5569014 (Dynamin GTPase), Aedes aegypti [A0A6I8TFE1]

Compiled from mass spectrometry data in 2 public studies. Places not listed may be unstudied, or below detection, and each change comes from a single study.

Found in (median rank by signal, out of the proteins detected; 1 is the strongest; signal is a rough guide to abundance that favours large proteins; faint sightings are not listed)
- Aag-2 cells (Aedes aegypti with Chikungunya virus) — rank 280 of 1300 (1 study)
- Aag-2 cells — rank 330 of 1400 (1 study)
- testis (Aedes aegypti with Wolbachia pipientis) — rank 680 of 2400 (1 study)

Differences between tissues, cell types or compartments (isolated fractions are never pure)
- Aedes aegypti; early embryo vs testis: quantified only in testis (n=3)